# Oryza sativa Os07g0102300 Os07g0102300 protein

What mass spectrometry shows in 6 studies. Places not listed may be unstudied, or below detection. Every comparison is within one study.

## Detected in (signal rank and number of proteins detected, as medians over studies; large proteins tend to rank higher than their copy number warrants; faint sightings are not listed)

seedling: no. 2600 of 4200 (1 study)
leaf: no. 3900 of 7700 (4 studies, 3500 to 7000)
shoot (Oryza sativa with Rhizoctonia solani): no. 3000 of 4300 (1 study)
shoot: no. 3000 of 4300 (1 study)
seed: no. 3900 of 6000 (1 study)